Oryza sativa OSJNBa0042L16.6 (OSJNBa0042L16.6 protein)

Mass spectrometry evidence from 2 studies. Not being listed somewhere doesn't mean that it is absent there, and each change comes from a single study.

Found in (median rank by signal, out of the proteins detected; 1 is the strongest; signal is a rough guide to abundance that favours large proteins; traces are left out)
- seedling; rank 1800 of 4200 (1 study)
- shoot (Oryza sativa with Rhizoctonia solani); rank 2700 of 4300 (1 study)
- shoot; rank 2900 of 4300 (1 study)